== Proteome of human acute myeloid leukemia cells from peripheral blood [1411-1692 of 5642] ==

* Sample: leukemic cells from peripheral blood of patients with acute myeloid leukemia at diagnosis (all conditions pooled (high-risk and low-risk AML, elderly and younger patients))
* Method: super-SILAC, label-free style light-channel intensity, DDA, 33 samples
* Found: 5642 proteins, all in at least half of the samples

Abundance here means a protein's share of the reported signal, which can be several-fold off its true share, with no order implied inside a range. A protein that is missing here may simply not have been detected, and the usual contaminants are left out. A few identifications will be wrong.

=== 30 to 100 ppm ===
ACADS [P16219]; ACO1 [P21399]; ACOT9 [Q9Y305]; ACOX1 [Q15067]; ACSL4 [O60488]; ACSS1 [Q9NUB1]; ADAM10 [O14672]; AIF1 [P55008]; AIMP2 [Q13155]; ALDH16A1 [Q8IZ83]; ALDH5A1 [P51649]; AP2A2 [O94973]; AP2M1 [Q96CW1]; AP3M1 [Q9Y2T2]; APPL1 [Q9UKG1]; ARAP1 [Q96P48]; ARL6IP1 [Q15041].
ASH2L [Q9UBL3]; ATP11B [Q9Y2G3]; ATP1B3 [P54709]; ATP2B4 [P23634]; ATP5IF1 [Q9UII2]; ATP5ME [P56385]; ATP5PF [P18859]; ATP6V1C1 [P21283]; ATP6V1G1 [O75348]; ATP6V1H [Q9UI12]; ATP8B4 [Q8TF62]; ATXN10 [Q9UBB4]; BCAT2 [O15382]; BOLA2 [Q9H3K6]; BOP1 [Q14137]; BRD4 [O60885]; BRIX1 [Q8TDN6].
BTF3L4 [Q96K17]; BTK [Q06187]; CACTIN [Q8WUQ7]; CALU [O43852]; CCDC22 [O60826]; CCDC47 [Q96A33]; CCS [O14618]; CD36 [P16671]; CDK11B [P21127]; CDK12 [Q9NYV4]; CDK6 [Q00534]; CENPK [Q9BS16]; CHID1 [Q9BWS9]; CIRBP [Q14011]; CISD1 [Q9NZ45]; CISD2 [Q8N5K1]; CMAS [Q8NFW8].
CMPK1 [P30085]; CNBP [P62633]; COMMD9 [Q9P000]; COPS3 [Q9UNS2]; COPS6 [Q7L5N1]; CRIP1 [P50238]; CSDE1 [O75534]; CSNK2A2 [P19784]; CSTB [P04080]; CSTF1 [Q05048]; CSTF2 [P33240]; CSTF3 [Q12996]; CTNNBL1 [Q8WYA6]; CTPS1 [P17812]; CUTA [O60888]; CYB5R1 [Q9UHQ9]; CYBC1 [Q9BQA9].
CZIB [Q9NWV4]; DACH1 [Q9UI36]; DDRGK1 [Q96HY6]; DDX19B [Q9UMR2]; DDX27 [Q96GQ7]; DGLUCY [Q7Z3D6]; DNAH8 [Q96JB1]; DNAJA2 [O60884]; DNAJB1 [P25685]; DNAJC3 [Q13217]; DNAJC7 [Q99615]; DOCK11 [Q5JSL3]; DPY30 [Q9C005]; DTYMK [P23919]; DYNC1I2 [Q13409]; DYNC1LI1 [Q9Y6G9]; DYNLL2 [Q96FJ2].
DYSF [O75923]; ECPAS [Q5VYK3]; EDF1 [O60869]; EIF2A [Q9BY44]; EIF4B [P23588]; ELOC [Q15369]; EMC1 [Q8N766]; EPHX1 [P07099]; EPS15 [P42566]; EXOSC10 [Q01780]; FAF2 [Q96CS3]; FAM162A [Q96A26]; FBLL1 [A6NHQ2]; FBP1 [P09467]; FECH [P22830]; FHL1 [Q13642]; FIS1 [Q9Y3D6].
FKBP15 [Q5T1M5]; FKBP2 [P26885]; FNBP1 [Q96RU3]; FTSJ3 [Q8IY81]; FUBP3 [Q96I24]; GALK1 [P51570]; GLRX3 [O76003]; GM2A [P17900]; GNAS [P63092]; GNB4 [Q9HAV0]; GNPDA1 [P46926]; GPS1 [Q13098]; GRN [P28799]; GSS [P48637]; GYG1 [P46976]; GYS1 [P13807]; HAT1 [O14929].
HDAC2 [Q92769]; HDHD3 [Q9BSH5]; HDHD5 [Q9BXW7]; HIBADH [P31937]; HIVEP1 [P15822]; HLA-DPA1 [P20036]; HPCAL1 [P37235]; IMPA1 [P29218]; INTS3 [Q68E01]; ISOC2 [Q96AB3]; ITPR2 [Q14571]; KCTD12 [Q96CX2]; LGALS3BP [Q08380]; LUC7L3 [O95232]; LYAR [Q9NX58]; MANBA [O00462]; MAP1S [Q66K74].
MCTS1 [Q9ULC4]; MCU [Q8NE86]; METAP1 [P53582]; METAP2 [P50579]; MICAL1 [Q8TDZ2]; MIX23 [Q4VC31]; MPEG1 [Q2M385]; MRPL3 [P09001]; MRPS22 [P82650]; MSH6 [P52701]; MT-CO1 [P00395]; MYL1 [P05976]; NADK2 [Q4G0N4]; NAE1 [Q13564]; NAXE [Q8NCW5]; NCSTN [Q92542]; NDUFB10 [O96000].
NDUFB4 [O95168]; NDUFB9 [Q9Y6M9]; NDUFV2 [P19404]; NEDD8 [Q15843]; NEK9 [Q8TD19]; NFKB1 [P19838]; NIBAN1 [Q9BZQ8]; NIPSNAP1 [Q9BPW8]; NMT1 [P30419]; NOP14 [P78316]; NPLOC4 [Q8TAT6]; NT5C2 [P49902]; NUDT16 [Q96DE0]; NUP214 [P35658]; NUP85 [Q9BW27]; NXF1 [Q9UBU9]; OCIAD1 [Q9NX40].
OGT [O15294]; OXSR1 [O95747]; PABPC4 [Q13310]; PADI4 [Q9UM07]; PAPSS1 [O43252]; PBRM1 [Q86U86]; PCYOX1 [Q9UHG3]; PCYT1A [P49585]; PDCD10 [Q9BUL8]; PDIA5 [Q14554]; PELP1 [Q8IZL8]; PFDN2 [Q9UHV9]; PHF5A [Q7RTV0]; PICALM [Q13492]; PIK3R1 [P27986]; PIP4K2A [P48426]; PITPNB [P48739].
PLRG1 [O43660]; PLXNB2 [O15031]; PMPCB [O75439]; POLR2E [P19388]; POR [P16435]; PPP1R8 [Q12972]; PPP2R2A [P63151]; PPP3CA [Q08209]; PREX1 [Q8TCU6]; PRPF3 [O43395]; PRPF31 [Q8WWY3]; PSMB6 [P28072]; PSMD10 [O75832]; PSMD14 [O00487]; PSME3 [P61289]; PTGES2 [Q9H7Z7]; PTK2B [Q14289].
PTPN1 [P18031]; QKI [Q96PU8]; RAB18 [Q9NP72]; RAB3A [P20336]; RALB [P11234]; RALBP1 [Q15311]; RAP1GDS1 [P52306]; RBM10 [P98175]; RBM12 [Q9NTZ6]; RBM28 [Q9NW13]; RBM3 [P98179]; RCN1 [Q15293]; RDH11 [Q8TC12]; RFC4 [P35249]; RPA3 [P35244]; RRP9 [O43818]; RSF1 [Q96T23].
RSU1 [Q15404]; SARS2 [Q9NP81]; SASH3 [O75995]; SCAMP3 [O14828]; SCARB2 [Q14108]; SCPEP1 [Q9HB40]; SEPHS1 [P49903]; SEPTIN11 [Q9NVA2]; SFXN1 [Q9H9B4]; SH3BP1 [Q9Y3L3]; SH3KBP1 [Q96B97]; SLC25A12 [O75746]; SLC2A1 [P11166]; SLTM [Q9NWH9]; SMC4 [Q9NTJ3]; SPATS2 [Q86XZ4]; SPCS3 [P61009].
SRP54 [P61011]; STK10 [O94804]; STRBP [Q96SI9]; STRN [O43815]; STX7 [O15400]; SUMF2 [Q8NBJ7]; SYNE3 [Q6ZMZ3]; TBL3 [Q12788]; TEX10 [Q9NXF1]; THOC1 [Q96FV9]; THOC6 [Q86W42]; THOP1 [P52888]; THUMPD1 [Q9NXG2]; TIAL1 [Q01085]; TIMM9 [Q9Y5J7]; TMEM205 [Q6UW68]; TMEM33 [P57088].
TNFAIP8L2 [Q6P589]; TPM2 [P07951]; TRAF3IP3 [Q9Y228]; TRIP12 [Q14669]; TRMT10C [Q7L0Y3]; TUBG1/TUBG2 [P23258]; TXNDC12 [O95881]; UBA7 [P41226]; UBE2K [P61086]; UBE2M [P61081]; UCHL5 [Q9Y5K5]; UMPS [P11172]; UQCR10 [Q9UDW1]; UROD [P06132]; USP9X [Q93008]; VAMP3 [Q15836]; VAMP8 [Q9BV40].
VAV1 [P15498]; VTA1 [Q9NP79]; WASHC4 [Q2M389]; WDR12 [Q9GZL7]; WDR3 [Q9UNX4]; WDR82 [Q6UXN9]; XPOT [O43592]; ZC3HAV1 [Q7Z2W4]; ZNF326 [Q5BKZ1]; ZNF638 [Q14966].